## ycaC – Probable hydrolase YcaC in Escherichia coli [P21367]

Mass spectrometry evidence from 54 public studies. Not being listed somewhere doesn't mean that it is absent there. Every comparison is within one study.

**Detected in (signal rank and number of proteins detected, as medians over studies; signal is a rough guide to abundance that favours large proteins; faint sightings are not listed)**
- cultured cells (Escherichia coli with Escherichia phage hildybeyeler)  rank 150 of 2400 (1 study)
- biofilm  rank 170 of 2100 (2 studies, 120 to 220)
- cultured cells  rank 500 of 1800 (45 studies, middle half 290 to 730)
- adhered cells  rank 440 of 1000 (1 study)
- cultured cells (Escherichia coli with Piromyces finnis)  rank 710 of 1600 (1 study)
- cultured cells (Escherichia coli with Eggerthella lenta)  rank 860 of 1300 (1 study)

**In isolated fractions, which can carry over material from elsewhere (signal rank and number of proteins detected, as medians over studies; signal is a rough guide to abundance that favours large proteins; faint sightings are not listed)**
- cultured cells, soluble high molecular weight fraction  rank 96 of 1800 (1 study)
- cultured cells, insoluble fraction  rank 330 of 2200 (1 study)
- cultured cells, 20S particles  rank 330 of 1100 (1 study)
- culture medium (Escherichia phage lambda with Escherichia coli)  rank 410 of 1500 (1 study)
- cultured cells, soluble fraction  rank 550 of 2100 (1 study)
- cultured cells, protein aggregates  rank 690 of 2400 (1 study)

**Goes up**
- combined ettA, uup, yheS and ybiT deletion vs wild type — Escherichia coli BW25113 total proteome — 1.7× (n=2)
- fur deletion vs wild type, anaerobic growth — uropathogenic Escherichia coli CFT073 cells grown in MOPS glucose minimal medium — 1.7× (n=3)
- early stationary phase vs exponential phase — Escherichia coli K-12 DH5α cells grown in M9LB medium — 1.7× (n=3)
- exponential phase vs lag phase — OOPS interphase (protein-RNA adducts) from UV-cross-linked Escherichia coli K-12 DH5α cells grown in M9LB medium — 1.5× (n=3)
- 2,2'-dipyridyl (iron chelation) vs no chelator, in tusA deletion — Escherichia coli BW25113 cells grown anaerobically in LB with nitrate — 1.8× (n=3)
- argR deletion vs wild type, both in glucose plus L-arginine — Escherichia coli BW25113 cells grown in M9 minimal medium — 1.8× (n=3)
- argR deletion vs wild type, both in glucose plus casamino acids — Escherichia coli BW25113 cells grown in M9 minimal medium — 2.3× (n=3)

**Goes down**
- CP4-57 prophage deletion vs wild type, mid-log in LB — Escherichia coli BW25113 cultures — 2.4× (n=3)
- CP4-57 prophage deletion vs wild type, mid-log in LB — Escherichia coli MG1655 cultures — 2× (n=3)
- ssrA deletion vs wild type, mid-log in LB — Escherichia coli MG1655 cultures — 2.5× (n=3)
- 90 min outgrowth vs stationary phase (0 min) — Escherichia coli K-12 cells growing in LB — 6.2× (n=2)
- hfq deletion vs wild type — Escherichia coli K-12 MG1655 cells grown in Gutnick minimal medium and nitrogen-starved for 24 h — 6.5× (n=3)
- tusA deletion vs wild type — Escherichia coli BW25113 cells grown anaerobically in LB with nitrate — 7.3× (n=3)
- mnmA deletion vs wild type — Escherichia coli BW25113 cells grown anaerobically in LB with nitrate — 16× (n=3)
- K4M* strain vs K4e parental strain, during mevalonate production — engineered formatotrophic Escherichia coli K4 strains carrying the mevalonate pathway plasmid — 2.7× (n=4)
- evolved K4Me1 vs K4e parental strain, during mevalonate production — engineered formatotrophic Escherichia coli K4 strains carrying the mevalonate pathway plasmid — 3.2× (n=4)
- evolved K4Me2 vs K4e parental strain, during mevalonate production — engineered formatotrophic Escherichia coli K4 strains carrying the mevalonate pathway plasmid — 8.2× (n=4)
- K4M* strain vs K4e parental strain — engineered formatotrophic Escherichia coli K4 strains — 2× (n=3); this study has 2 more such comparisons

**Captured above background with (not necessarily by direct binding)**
- Resc4 pull-down vs column without bait — soluble lysate of Escherichia coli on Ni-NTA columns — quantified only in Resc4 bait (n=2)